## CE 19:1

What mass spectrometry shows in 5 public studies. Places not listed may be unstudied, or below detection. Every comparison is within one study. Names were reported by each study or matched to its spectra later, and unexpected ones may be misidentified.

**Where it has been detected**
feces (Mus musculus) [2 studies]
MIA PaCa-2 cells (Homo sapiens) [1 study]
cecum (Mus musculus) [1 study]
cecum (Mus musculus with Bacteroides thetaiotaomicron) [1 study]

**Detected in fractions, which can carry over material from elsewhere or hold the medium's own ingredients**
frontal cortex, extracellular vesicles (Homo sapiens) [1 study]